# Bos taurus GPAT3 Glycerol-3-phosphate acyltransferase 3

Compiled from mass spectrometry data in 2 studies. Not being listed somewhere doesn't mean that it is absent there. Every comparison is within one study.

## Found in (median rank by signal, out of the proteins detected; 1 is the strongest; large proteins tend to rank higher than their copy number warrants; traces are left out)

embryo; #810 of 1700 (1 study)
4-6 cell embryo; #850 of 1600 (1 study)
8-12 cell embryo; #1100 of 1600 (1 study)